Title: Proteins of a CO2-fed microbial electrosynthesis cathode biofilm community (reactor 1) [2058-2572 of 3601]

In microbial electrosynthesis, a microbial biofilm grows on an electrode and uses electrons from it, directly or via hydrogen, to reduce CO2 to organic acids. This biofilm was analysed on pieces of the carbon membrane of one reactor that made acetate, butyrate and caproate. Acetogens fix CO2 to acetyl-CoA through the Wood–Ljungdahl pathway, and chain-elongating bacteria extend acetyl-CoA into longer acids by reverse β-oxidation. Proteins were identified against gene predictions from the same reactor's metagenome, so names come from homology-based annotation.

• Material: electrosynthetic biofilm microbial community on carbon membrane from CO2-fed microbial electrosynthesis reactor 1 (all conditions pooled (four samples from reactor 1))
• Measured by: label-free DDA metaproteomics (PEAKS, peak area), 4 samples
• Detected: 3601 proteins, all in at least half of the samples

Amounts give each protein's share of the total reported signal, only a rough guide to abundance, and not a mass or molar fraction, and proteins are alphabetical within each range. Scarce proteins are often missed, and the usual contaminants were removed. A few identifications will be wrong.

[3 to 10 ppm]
2 3-dimethylmalate dehydratase small subunit (AGIHAKBB_00339); Putative deoxyribonuclease RhsC (AGIHAKBB_00746); Phosphate-specific transport system accessory protein PhoU (AGIHAKBB_01293); 3-dehydroquinate dehydratase (AGIHAKBB_01450); putative M18 family aminopeptidase 2 (AGIHAKBB_01493); Decaprenylphosphoryl-2-keto-beta-D-erythro-pentose reductase (AGIHAKBB_01573); S-(hydroxymethyl)mycothiol dehydrogenase (AGIHAKBB_01760); Acyl carrier protein (AGIHAKBB_01864); hypothetical protein (AGIHAKBB_01875); Acetolactate synthase small subunit (AGIHAKBB_02044); hypothetical protein (AGIHAKBB_02220); Phosphoserine aminotransferase (AGIHAKBB_02264); Phosphoglycerate kinase (AGIHAKBB_02422); 50S ribosomal protein L7/L12 (AGIHAKBB_02506); 2-oxoglutarate oxidoreductase subunit KorB (AGIHAKBB_02533); Riboflavin-binding protein RibY (AGIHAKBB_02570); Outer membrane protein assembly factor BamB (AGIHAKBB_02640); Bifunctional NAD(P)H-hydrate repair enzyme Nnr (AGIHAKBB_02831); 4-aminobutyrate aminotransferase (AGIHAKBB_02847); hypothetical protein (AGIHAKBB_02896); hypothetical protein (AGIHAKBB_03025); Imidazolonepropionase (AGIHAKBB_03328); Phosphate-binding protein PstS 1 (AGIHAKBB_03351); hypothetical protein (AGIHAKBB_03477).
Glycine cleavage system H protein (AGIHAKBB_03653); Glycerol kinase (AGIHAKBB_04234); hypothetical protein (AGIHAKBB_04235); hypothetical protein (AGIHAKBB_04389); putative D D-dipeptide transport ATP-binding protein DdpD (AGIHAKBB_04506); Nickel import system ATP-binding protein NikE (AGIHAKBB_04507); Putative cryptic C4-dicarboxylate transporter DcuD (AGIHAKBB_04569); p-aminobenzoyl-glutamate hydrolase subunit A (AGIHAKBB_04570); Histidinol-phosphatase (AGIHAKBB_04752); hypothetical protein (AGIHAKBB_04801); hypothetical protein (AGIHAKBB_04816); hypothetical protein (AGIHAKBB_04913); Putative aliphatic sulfonates-binding protein (AGIHAKBB_05194); Acetoin:2 6-dichlorophenolindophenol oxidoreductase subunit alpha (AGIHAKBB_05283); DNA-directed RNA polymerase subunit beta (AGIHAKBB_06043); Elongation factor G (AGIHAKBB_06048); Pyruvate:ferredoxin oxidoreductase (AGIHAKBB_06140); Nitrite reductase (AGIHAKBB_06151); Bifunctional PGK/TIM (AGIHAKBB_06201); hypothetical protein (AGIHAKBB_06249); hypothetical protein (AGIHAKBB_06297); hypothetical protein (AGIHAKBB_06557); hypothetical protein (AGIHAKBB_06605); Monoacylglycerol lipase (AGIHAKBB_06718).
hypothetical protein (AGIHAKBB_06779); Polyribonucleotide nucleotidyltransferase (AGIHAKBB_06804); NAD-specific glutamate dehydrogenase (AGIHAKBB_07043); 60 kDa chaperonin (AGIHAKBB_07084); TRAP-T-associated universal stress protein TeaD (AGIHAKBB_07176); hypothetical protein (AGIHAKBB_07717); hypothetical protein (AGIHAKBB_07718); Beta sliding clamp (AGIHAKBB_07955); hypothetical protein (AGIHAKBB_08641); Desulfoferrodoxin (AGIHAKBB_09353); Leu/Ile/Val-binding protein (AGIHAKBB_09391); Universal stress protein/MSMEI_3859 (AGIHAKBB_100515); hypothetical protein (AGIHAKBB_10068); 50S ribosomal protein L7/L12 (AGIHAKBB_101181); hypothetical protein (AGIHAKBB_101240); Glyceraldehyde-3-phosphate dehydrogenase (AGIHAKBB_101419); Inositol 2-dehydrogenase/D-chiro-inositol 3-dehydrogenase (AGIHAKBB_102023); hypothetical protein (AGIHAKBB_102178); hypothetical protein (AGIHAKBB_102439); TonB-dependent receptor P3 (AGIHAKBB_102535); Inositol 2-dehydrogenase/D-chiro-inositol 3-dehydrogenase (AGIHAKBB_102659); Glucosamine-6-phosphate deaminase 1 (AGIHAKBB_102857); hypothetical protein (AGIHAKBB_102877); hypothetical protein (AGIHAKBB_102926).
Aspartate-semialdehyde dehydrogenase (AGIHAKBB_102940); Butyrate kinase 2 (AGIHAKBB_102997); Fumarate reductase flavoprotein subunit (AGIHAKBB_103084); Phosphoenolpyruvate carboxykinase (ATP) (AGIHAKBB_103217); SusD-like protein P2 (AGIHAKBB_103741); Vitamin B12 transporter BtuB (AGIHAKBB_103795); 6 7-dimethyl-8-ribityllumazine synthase (AGIHAKBB_103900); Formylaminopyrimidine-binding protein (AGIHAKBB_105125); putative protein YisK (AGIHAKBB_105136); Multidrug resistance protein MdtC (AGIHAKBB_105311); Caffeyl-CoA reductase-Etf complex subunit CarE (AGIHAKBB_105332); hypothetical protein (AGIHAKBB_105657); Small acid-soluble spore protein C2 (AGIHAKBB_105692); Lactate racemase (AGIHAKBB_105715); Inositol 2-dehydrogenase/D-chiro-inositol 3-dehydrogenase (AGIHAKBB_106686); Malate dehydrogenase (AGIHAKBB_10697); hypothetical protein (AGIHAKBB_107323); hypothetical protein (AGIHAKBB_107520); Neutral endopeptidase (AGIHAKBB_107847); hypothetical protein (AGIHAKBB_107993); NADP-reducing hydrogenase subunit HndD (AGIHAKBB_10816); hypothetical protein (AGIHAKBB_108618); hypothetical protein (AGIHAKBB_108726); Pyridoxal 5'-phosphate synthase subunit PdxS (AGIHAKBB_109332).
V-type sodium ATPase catalytic subunit A (AGIHAKBB_109390); hypothetical protein (AGIHAKBB_10958); TonB-dependent receptor P3 (AGIHAKBB_109607); TonB-dependent receptor P3 (AGIHAKBB_109724); TonB-dependent receptor P3 (AGIHAKBB_109726); Putative K(+)-stimulated pyrophosphate-energized sodium pump (AGIHAKBB_110015); hypothetical protein (AGIHAKBB_110362); hypothetical protein (AGIHAKBB_110494); hypothetical protein (AGIHAKBB_110876); Rubrerythrin (AGIHAKBB_11212); hypothetical protein (AGIHAKBB_112132); 2-iminobutanoate/2-iminopropanoate deaminase (AGIHAKBB_11216); Omega-amidase YafV (AGIHAKBB_112427); hypothetical protein (AGIHAKBB_112510); TonB-dependent receptor P3 (AGIHAKBB_112513); Quinone reductase (AGIHAKBB_112579); hypothetical protein (AGIHAKBB_112747); putative protein (AGIHAKBB_112997); Pyruvate:ferredoxin oxidoreductase (AGIHAKBB_11317); Thiol peroxidase (AGIHAKBB_113329); hypothetical protein (AGIHAKBB_113331); Methyl-accepting chemotaxis protein McpB (AGIHAKBB_113333); SusD-like protein P2 (AGIHAKBB_114107); hypothetical protein (AGIHAKBB_114147).
Pyruvate:ferredoxin oxidoreductase (AGIHAKBB_114306); Ornithine aminotransferase (AGIHAKBB_114396); hypothetical protein (AGIHAKBB_114849); hypothetical protein (AGIHAKBB_115109); Phosphoglycerate kinase (AGIHAKBB_116016); hypothetical protein (AGIHAKBB_11634); Proton/glutamate-aspartate symporter (AGIHAKBB_116454); hypothetical protein (AGIHAKBB_116545); Putative carbamoyltransferase YgeW (AGIHAKBB_116554); Putative xanthine dehydrogenase molybdenum-binding subunit XdhA (AGIHAKBB_116555); Glucose-1-phosphate adenylyltransferase (AGIHAKBB_116616); Desulfoferrodoxin (AGIHAKBB_116661); hypothetical protein (AGIHAKBB_119595); hypothetical protein (AGIHAKBB_119605); Phenolic acid decarboxylase (AGIHAKBB_119640); Elongation factor G (AGIHAKBB_12500); 4-hydroxy-tetrahydrodipicolinate synthase (AGIHAKBB_12537); Phthiodiolone/phenolphthiodiolone dimycocerosates ketoreductase (AGIHAKBB_13785); hypothetical protein (AGIHAKBB_14326); 3-keto-5-aminohexanoate cleavage enzyme (AGIHAKBB_14507); L-Ala-D/L-Glu epimerase (AGIHAKBB_14821); Anaerobic nitric oxide reductase flavorubredoxin (AGIHAKBB_15052); Crotonobetainyl-CoA reductase (AGIHAKBB_15053); hypothetical protein (AGIHAKBB_15104).
50S ribosomal protein L7/L12 (AGIHAKBB_15127); hypothetical protein (AGIHAKBB_15146); Histidine ammonia-lyase (AGIHAKBB_15418); Chaperone protein DnaK (AGIHAKBB_15910); Enolase (AGIHAKBB_16217); L-fucose isomerase (AGIHAKBB_16222); hypothetical protein (AGIHAKBB_16769); Xylulose-5-phosphate phosphoketolase (AGIHAKBB_17125); Polyisoprenyl-teichoic acid--peptidoglycan teichoic acid transferase TagU (AGIHAKBB_17312); hypothetical protein (AGIHAKBB_17328); Threonine synthase (AGIHAKBB_17394); Cytosol non-specific dipeptidase (AGIHAKBB_17407); Hydrophobic dipeptide epimerase (AGIHAKBB_17436); Dipeptide transport ATP-binding protein DppD (AGIHAKBB_17438); Oligopeptide transport system permease protein OppC (AGIHAKBB_17439); 2-oxoisovalerate dehydrogenase subunit beta (AGIHAKBB_17533); Bifunctional ribokinase/ribose-5-phosphate isomerase A (AGIHAKBB_17636); 3-hydroxybutyryl-CoA dehydrogenase (AGIHAKBB_17694); Neutral endopeptidase (AGIHAKBB_17717); 50S ribosomal protein L7/L12 (AGIHAKBB_17769); 50S ribosomal protein L1 (AGIHAKBB_17771); Elongation factor Tu (AGIHAKBB_17776); Protease 4 (AGIHAKBB_17868); hypothetical protein (AGIHAKBB_18005).
hypothetical protein (AGIHAKBB_18355); TonB-dependent receptor SusC (AGIHAKBB_18356); hypothetical protein (AGIHAKBB_18357); Polyribonucleotide nucleotidyltransferase (AGIHAKBB_18450); hypothetical protein (AGIHAKBB_18614); hypothetical protein (AGIHAKBB_18923); hypothetical protein (AGIHAKBB_18953); Cytochrome bd ubiquinol oxidase subunit 1 (AGIHAKBB_19155); 50S ribosomal protein L11 (AGIHAKBB_19434); Exopolyphosphatase (AGIHAKBB_19522); L-erythrulose-1-phosphate isomerase (AGIHAKBB_19536); L-xylulose/3-keto-L-gulonate kinase (AGIHAKBB_19598); hypothetical protein (AGIHAKBB_19705); hypothetical protein (AGIHAKBB_19710); hypothetical protein (AGIHAKBB_19757); hypothetical protein (AGIHAKBB_19860); Cysteine synthase (AGIHAKBB_19863); hypothetical protein (AGIHAKBB_19954); 2-oxoglutarate oxidoreductase subunit KorA (AGIHAKBB_19964); hypothetical protein (AGIHAKBB_20043); Vitamin B12 transporter BtuB (AGIHAKBB_20578); putative spore protein YtfJ (AGIHAKBB_20690); Short-chain-enoyl-CoA hydratase (AGIHAKBB_20700); hypothetical protein (AGIHAKBB_21102).
Glyceraldehyde-3-phosphate dehydrogenase A (AGIHAKBB_21497); Phosphoglucomutase (AGIHAKBB_21511); Beta sliding clamp (AGIHAKBB_21518); Meso-diaminopimelate D-dehydrogenase (AGIHAKBB_22400); Acetolactate synthase large subunit (AGIHAKBB_23094); hypothetical protein (AGIHAKBB_23102); hypothetical protein (AGIHAKBB_23112); hypothetical protein (AGIHAKBB_23142); Imidazolonepropionase (AGIHAKBB_23191); Trk system potassium uptake protein TrkA (AGIHAKBB_23263); hypothetical protein (AGIHAKBB_23276); hypothetical protein (AGIHAKBB_23294); hypothetical protein (AGIHAKBB_23350); Fructose-1 6-bisphosphate aldolase/phosphatase (AGIHAKBB_23361); putative fused nickel transport protein LarMN (AGIHAKBB_23392); Pyruvate synthase subunit PorA (AGIHAKBB_23420); hypothetical protein (AGIHAKBB_23452); hypothetical protein (AGIHAKBB_23559); tRNA modification GTPase MnmE (AGIHAKBB_23574); hypothetical protein (AGIHAKBB_23590); hypothetical protein (AGIHAKBB_23602); 30S ribosomal protein S8 (AGIHAKBB_23604); hypothetical protein (AGIHAKBB_23609); Protein translocase subunit SecY (AGIHAKBB_23613).
hypothetical protein (AGIHAKBB_23631); hypothetical protein (AGIHAKBB_23634); hypothetical protein (AGIHAKBB_23723); Aspartate--tRNA(Asp/Asn) ligase (AGIHAKBB_23769); GMP synthase [glutamine-hydrolyzing] (AGIHAKBB_23851); hypothetical protein (AGIHAKBB_23858); hypothetical protein (AGIHAKBB_23861); hypothetical protein (AGIHAKBB_23898); hypothetical protein (AGIHAKBB_23989); hypothetical protein (AGIHAKBB_24079); hypothetical protein (AGIHAKBB_24114); Phosphoribosylaminoimidazole-succinocarboxamide synthase (AGIHAKBB_24196); Hydrogenase maturation factor HypB (AGIHAKBB_24221); hypothetical protein (AGIHAKBB_24357); hypothetical protein (AGIHAKBB_24486); 50S ribosomal protein L5 (AGIHAKBB_25096); hypothetical protein (AGIHAKBB_25102); Glycerol kinase (AGIHAKBB_25417); hypothetical protein (AGIHAKBB_25539); hypothetical protein (AGIHAKBB_25556); Polyribonucleotide nucleotidyltransferase (AGIHAKBB_25880); hypothetical protein (AGIHAKBB_26903); hypothetical protein (AGIHAKBB_27246); NADP-reducing hydrogenase subunit HndA (AGIHAKBB_27283).
Butyrate kinase 2 (AGIHAKBB_27439); Gallate decarboxylase (AGIHAKBB_28028); 6 7-dimethyl-8-ribityllumazine synthase (AGIHAKBB_28032); Inosine-5'-monophosphate dehydrogenase (AGIHAKBB_28194); putative protein kinase UbiB (AGIHAKBB_28252); putative ABC transporter ATP-binding protein (AGIHAKBB_28257); hypothetical protein (AGIHAKBB_28274); putative ABC transporter ATP-binding protein YejF (AGIHAKBB_28347); hypothetical protein (AGIHAKBB_28444); DNA-directed RNA polymerase subunit beta' (AGIHAKBB_28447); hypothetical protein (AGIHAKBB_28449); hypothetical protein (AGIHAKBB_28452); hypothetical protein (AGIHAKBB_28493); NADPH-dependent oxidoreductase (AGIHAKBB_28505); hypothetical protein (AGIHAKBB_28526); Thioredoxin 1 (AGIHAKBB_28705); Chaperone protein DnaK (AGIHAKBB_28883); hypothetical protein (AGIHAKBB_29193); Polyribonucleotide nucleotidyltransferase (AGIHAKBB_30051); Thiol-disulfide oxidoreductase ResA (AGIHAKBB_30162); hypothetical protein (AGIHAKBB_30672); hypothetical protein (AGIHAKBB_31244); hypothetical protein (AGIHAKBB_31336); Pyruvate:ferredoxin oxidoreductase (AGIHAKBB_31973).
hypothetical protein (AGIHAKBB_32483); Thioredoxin 1 (AGIHAKBB_32529); hypothetical protein (AGIHAKBB_33394); Pyruvate:ferredoxin oxidoreductase (AGIHAKBB_33430); Phosphoserine aminotransferase (AGIHAKBB_33580); Bifunctional PGK/TIM (AGIHAKBB_33749); 2-dehydro-3-deoxy-D-gluconate 5-dehydrogenase (AGIHAKBB_33891); hypothetical protein (AGIHAKBB_34271); Protein DsvD (AGIHAKBB_34527); Phage shock protein A (AGIHAKBB_35304); hypothetical protein (AGIHAKBB_35629); TonB-dependent receptor P26 (AGIHAKBB_35667); hypothetical protein (AGIHAKBB_35787); Dipeptidyl aminopeptidase BIII (AGIHAKBB_35860); Polyribonucleotide nucleotidyltransferase (AGIHAKBB_37065); Serine/threonine-protein kinase PrkC (AGIHAKBB_37123); hypothetical protein (AGIHAKBB_37214); 5'-methylthioadenosine/S-adenosylhomocysteine nucleosidase (AGIHAKBB_37283); Putative dipeptidase (AGIHAKBB_37371); hypothetical protein (AGIHAKBB_37568); Succinate-semialdehyde dehydrogenase (acetylating) (AGIHAKBB_37670); Fumarate reductase flavoprotein subunit (AGIHAKBB_39646); L-erythro-3 5-diaminohexanoate dehydrogenase (AGIHAKBB_39889); Catalase (AGIHAKBB_40222).
L-asparaginase 2 (AGIHAKBB_40351); hypothetical protein (AGIHAKBB_40481); hypothetical protein (AGIHAKBB_40603); hypothetical protein (AGIHAKBB_40684); Glucokinase (AGIHAKBB_40693); putative lipoprotein YiaD (AGIHAKBB_40957); hypothetical protein (AGIHAKBB_40999); Inositol 2-dehydrogenase/D-chiro-inositol 3-dehydrogenase (AGIHAKBB_41309); Beta sliding clamp (AGIHAKBB_41418); Polyribonucleotide nucleotidyltransferase (AGIHAKBB_41517); Purine nucleoside phosphorylase 1 (AGIHAKBB_41673); Elongation factor Tu (AGIHAKBB_41764); 50S ribosomal protein L11 (AGIHAKBB_41768); hypothetical protein (AGIHAKBB_41809); TonB-dependent receptor P39 (AGIHAKBB_41810); DNA-directed RNA polymerase subunit alpha (AGIHAKBB_41954); Uridine phosphorylase (AGIHAKBB_42005); Acyl carrier protein (AGIHAKBB_42485); Elongation factor Tu (AGIHAKBB_42745); Triosephosphate isomerase (AGIHAKBB_42756); Delta-aminolevulinic acid dehydratase (AGIHAKBB_44661); Erythritol/L-threitol-binding protein (AGIHAKBB_44747); Elongation factor Tu (AGIHAKBB_45145); hypothetical protein (AGIHAKBB_47356).
Urocanate hydratase (AGIHAKBB_48630); Acyl carrier protein (AGIHAKBB_49650); hypothetical protein (AGIHAKBB_50282); TonB-dependent receptor SusC (AGIHAKBB_51040); Pyruvate:ferredoxin oxidoreductase (AGIHAKBB_52821); 50S ribosomal protein L11 (AGIHAKBB_53639); Pyruvate kinase (AGIHAKBB_54207); hypothetical protein (AGIHAKBB_54325); ATP synthase gamma chain (AGIHAKBB_54345); Uracil phosphoribosyltransferase (AGIHAKBB_54356); O-acetylserine sulfhydrylase (AGIHAKBB_54747); hypothetical protein (AGIHAKBB_55075); O-acetylserine sulfhydrylase (AGIHAKBB_55974); hypothetical protein (AGIHAKBB_56018); 2 3-bisphosphoglycerate-dependent phosphoglycerate mutase (AGIHAKBB_56087); TonB-dependent receptor SusC (AGIHAKBB_56533); Methylmalonyl-CoA carboxyltransferase 5S subunit (AGIHAKBB_57064); Alanine dehydrogenase (AGIHAKBB_58301); Membrane-bound lytic murein transglycosylase F (AGIHAKBB_58885); Membrane-bound lytic murein transglycosylase F (AGIHAKBB_58892); TonB-dependent receptor SusC (AGIHAKBB_59612); hypothetical protein (AGIHAKBB_59613); Enolase (AGIHAKBB_59956); Phosphoribosylaminoimidazole-succinocarboxamide synthase (AGIHAKBB_60125).
Outer membrane protein assembly factor BamA (AGIHAKBB_60377); Glutamine synthetase (AGIHAKBB_60655); RutC family protein (AGIHAKBB_60803); hypothetical protein (AGIHAKBB_60868); Glutamine-binding periplasmic protein (AGIHAKBB_60943); DNA-binding protein HRm (AGIHAKBB_61073); Bifunctional purine biosynthesis protein PurH (AGIHAKBB_62619); Glycerol kinase (AGIHAKBB_62637); hypothetical protein (AGIHAKBB_62685); Aminopeptidase 2 (AGIHAKBB_62827); AB hydrolase superfamily protein YdjP (AGIHAKBB_63112); V-type ATP synthase subunit C (AGIHAKBB_63303); GTP cyclohydrolase 1 type 2 (AGIHAKBB_63386); Argininosuccinate synthase (AGIHAKBB_63501); Acetylornithine aminotransferase (AGIHAKBB_63505); Pyrimidine-specific ribonucleoside hydrolase RihB (AGIHAKBB_63526); Phenylalanine--tRNA ligase beta subunit (AGIHAKBB_63535); Riboflavin synthase (AGIHAKBB_63617); Glucitol operon repressor (AGIHAKBB_63880); Calcium-transporting ATPase 1 (AGIHAKBB_64104); Crotonobetainyl-CoA reductase (AGIHAKBB_64229); Rubredoxin-oxygen oxidoreductase (AGIHAKBB_64230); hypothetical protein (AGIHAKBB_64297); Glycerate dehydrogenase (AGIHAKBB_64313).
hypothetical protein (AGIHAKBB_64337); hypothetical protein (AGIHAKBB_64439); putative protein (AGIHAKBB_64470); Tryptophan synthase beta chain (AGIHAKBB_64621); Protein GrpE (AGIHAKBB_64753); Proline--tRNA ligase (AGIHAKBB_64782); 50S ribosomal protein L11 (AGIHAKBB_64786); hypothetical protein (AGIHAKBB_64796); hypothetical protein (AGIHAKBB_64798); Cobalt-dependent inorganic pyrophosphatase (AGIHAKBB_64831); Endolytic murein transglycosylase (AGIHAKBB_64932); Acetate CoA-transferase YdiF (AGIHAKBB_64967); ATP-dependent zinc metalloprotease FtsH (AGIHAKBB_64975); Ribose-phosphate pyrophosphokinase (AGIHAKBB_64992); 1 4-alpha-glucan branching enzyme GlgB (AGIHAKBB_65050); Phosphate acetyltransferase (AGIHAKBB_65186); 50S ribosomal protein L15 (AGIHAKBB_65238); 50S ribosomal protein L18 (AGIHAKBB_65241); 50S ribosomal protein L22 (AGIHAKBB_65252); Histidine--tRNA ligase (AGIHAKBB_65336); Tyrosine--tRNA ligase (AGIHAKBB_65337); Coenzyme A biosynthesis bifunctional protein CoaBC (AGIHAKBB_65359); Inner membrane protein YqcE (AGIHAKBB_65377); Aspartate carbamoyltransferase catalytic subunit (AGIHAKBB_65436).
hypothetical protein (AGIHAKBB_65618); hypothetical protein (AGIHAKBB_65712); O-acetyl-L-homoserine sulfhydrylase (AGIHAKBB_65733); Dihydroxyacetone phosphatase (AGIHAKBB_65851); hypothetical protein (AGIHAKBB_65853); hypothetical protein (AGIHAKBB_65875); Single-stranded DNA-binding protein (AGIHAKBB_65887); 33 kDa chaperonin (AGIHAKBB_65893); hypothetical protein (AGIHAKBB_65932); TonB-dependent receptor P39 (AGIHAKBB_66209); hypothetical protein (AGIHAKBB_66728); hypothetical protein (AGIHAKBB_67034); Hydroxylamine reductase (AGIHAKBB_67172); Siroheme synthase (AGIHAKBB_67177); hypothetical protein (AGIHAKBB_67290); 60 kDa chaperonin (AGIHAKBB_67298); L-lactate transporter (AGIHAKBB_67543); hypothetical protein (AGIHAKBB_67571); hypothetical protein (AGIHAKBB_67625); DNA gyrase subunit A (AGIHAKBB_67632); Methionine import ATP-binding protein MetN (AGIHAKBB_67642); Aldehyde-alcohol dehydrogenase (AGIHAKBB_67697); hypothetical protein (AGIHAKBB_67785); hypothetical protein (AGIHAKBB_67919).
Diaminobutyrate--2-oxoglutarate transaminase (AGIHAKBB_67928); GTP cyclohydrolase FolE2 (AGIHAKBB_67936); 50S ribosomal protein L11 (AGIHAKBB_68081); 50S ribosomal protein L6 (AGIHAKBB_68108); 50S ribosomal protein L18 (AGIHAKBB_68109); CdaA regulatory protein CdaR (AGIHAKBB_68144); Putative aliphatic sulfonates-binding protein (AGIHAKBB_68168); hypothetical protein (AGIHAKBB_68173); Ribonuclease J1 (AGIHAKBB_68196); hypothetical protein (AGIHAKBB_68243); hypothetical protein (AGIHAKBB_68596); N5-carboxyaminoimidazole ribonucleotide mutase (AGIHAKBB_68898); ATP-dependent Clp protease ATP-binding subunit ClpX (AGIHAKBB_68981); Lon protease 1 (AGIHAKBB_68983); High-affinity zinc uptake system binding-protein ZnuA (AGIHAKBB_69173); Chorismate synthase (AGIHAKBB_69242); Putative 2-hydroxyacid dehydrogenase (AGIHAKBB_69249); hypothetical protein (AGIHAKBB_69263); Lactate utilization protein B (AGIHAKBB_69265); Lactate utilization protein C (AGIHAKBB_69266); Peptidyl-prolyl cis-trans isomerase B (AGIHAKBB_69285); hypothetical protein (AGIHAKBB_69325); Malonyl CoA-acyl carrier protein transacylase (AGIHAKBB_69336); 50S ribosomal protein L19 (AGIHAKBB_69354).
Signal peptidase I T (AGIHAKBB_69355); hypothetical protein (AGIHAKBB_69413); Cytosol aminopeptidase (AGIHAKBB_69469); 4-hydroxy-3-methylbut-2-enyl diphosphate reductase (AGIHAKBB_69527); AGIHAKBB_69533; Glycine--tRNA ligase alpha subunit (AGIHAKBB_69590); Putative pyruvate phosphate dikinase regulatory protein (AGIHAKBB_69593); Threonine--tRNA ligase 2 (AGIHAKBB_69624); D-tagatose-1 6-bisphosphate aldolase subunit GatY (AGIHAKBB_69628); hypothetical protein (AGIHAKBB_69757); 5-methylthioadenosine/S-adenosylhomocysteine deaminase (AGIHAKBB_69759); S-methyl-5'-thioinosine phosphorylase (AGIHAKBB_69762); Ribulose-phosphate 3-epimerase (AGIHAKBB_69791); Diaminopimelate epimerase (AGIHAKBB_69814); Isoleucine--tRNA ligase (AGIHAKBB_69824); Orotate phosphoribosyltransferase (AGIHAKBB_69868); Carbamoyl-phosphate synthase large chain (AGIHAKBB_69872); Aspartate carbamoyltransferase (AGIHAKBB_69875); Tryptophan synthase beta chain (AGIHAKBB_69918); Cyclic pyranopterin monophosphate synthase (AGIHAKBB_69954); hypothetical protein (AGIHAKBB_69999); hypothetical protein (AGIHAKBB_70624); 2 3-diketo-L-gulonate-binding periplasmic protein YiaO (AGIHAKBB_71073); 2-oxoisovalerate dehydrogenase subunit beta (AGIHAKBB_71075).
hypothetical protein (AGIHAKBB_71538); Protein translocase subunit SecD (AGIHAKBB_71952); hypothetical protein (AGIHAKBB_72192); DNA-directed RNA polymerase subunit alpha (AGIHAKBB_72203); hypothetical protein (AGIHAKBB_72458); Crotonobetainyl-CoA reductase (AGIHAKBB_73783); 50S ribosomal protein L5 (AGIHAKBB_73864); Glycogen phosphorylase (AGIHAKBB_75045); Light-independent protochlorophyllide reductase iron-sulfur ATP-binding protein (AGIHAKBB_75064); Long-chain-aldehyde dehydrogenase (AGIHAKBB_75265); Hydroxylamine reductase (AGIHAKBB_80288); TonB-dependent receptor SusC (AGIHAKBB_81425); V-type sodium ATPase subunit B (AGIHAKBB_82529); hypothetical protein (AGIHAKBB_84153); Superoxide dismutase (AGIHAKBB_84284); Lysine--tRNA ligase (AGIHAKBB_84794); hypothetical protein (AGIHAKBB_84836); Asparagine--tRNA ligase (AGIHAKBB_84855); Adenylosuccinate synthetase (AGIHAKBB_84898); Cytosol non-specific dipeptidase (AGIHAKBB_85981); Dipeptidyl carboxypeptidase (AGIHAKBB_86076); ATP synthase subunit beta (AGIHAKBB_87179); hypothetical protein (AGIHAKBB_87332); hypothetical protein (AGIHAKBB_87553).
Peptidyl-prolyl cis-trans isomerase B (AGIHAKBB_87574); Diaminopimelate decarboxylase (AGIHAKBB_87581); Nitric oxide reductase (AGIHAKBB_87609); hypothetical protein (AGIHAKBB_87847); Trifunctional nucleotide phosphoesterase protein YfkN (AGIHAKBB_87853); hypothetical protein (AGIHAKBB_88439); Alpha-L-rhamnosidase (AGIHAKBB_88440); Alpha-L-rhamnosidase (AGIHAKBB_88444); 50S ribosomal protein L7/L12 (AGIHAKBB_88539); Protein LemA (AGIHAKBB_88692); TonB-dependent receptor P3 (AGIHAKBB_89079); Glyceraldehyde-3-phosphate dehydrogenase A (AGIHAKBB_89705); (R)-phenyllactyl-CoA dehydratase beta subunit (AGIHAKBB_89803); Methylmalonyl-CoA mutase small subunit (AGIHAKBB_89933); putative protein (AGIHAKBB_89953); Vitamin B12 transporter BtuB (AGIHAKBB_90230); Succinyl-CoA:acetate CoA-transferase (AGIHAKBB_90456); 50S ribosomal protein L5 (AGIHAKBB_90693); Hydroxylamine reductase (AGIHAKBB_90918); Purine-binding protein (AGIHAKBB_92646); Hydroxypyruvate reductase (AGIHAKBB_92787); Oligosaccharides import ATP-binding protein MsmX (AGIHAKBB_93534); hypothetical protein (AGIHAKBB_93549); hypothetical protein (AGIHAKBB_93900).
Starch-binding protein SusD (AGIHAKBB_93937); Putative binding protein (AGIHAKBB_94559); hypothetical protein (AGIHAKBB_94604); 60 kDa chaperonin (AGIHAKBB_94660); DNA-binding protein HU (AGIHAKBB_95797); Glutaconate CoA-transferase subunit A (AGIHAKBB_95980); hypothetical protein (AGIHAKBB_96144); Dipeptidyl-peptidase 7 (AGIHAKBB_96479); Aldehyde-alcohol dehydrogenase (AGIHAKBB_97677); Response regulator MprA (AGIHAKBB_99068); Phosphoserine aminotransferase (AGIHAKBB_99575).